**AGPAT4 1-acyl-sn-glycerol-3-phosphate acyltransferase delta, Sus scrofa [D0G0C1]**

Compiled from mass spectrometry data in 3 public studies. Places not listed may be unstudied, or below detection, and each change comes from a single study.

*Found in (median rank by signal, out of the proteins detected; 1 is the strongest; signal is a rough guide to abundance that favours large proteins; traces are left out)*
  caudate nucleus [no. 2500 of 5100 (1 study)]
  anterior pituitary cells [no. 4400 of 6400 (1 study)]
  pancreatic ductal organoids [no. 5400 of 8300 (1 study)]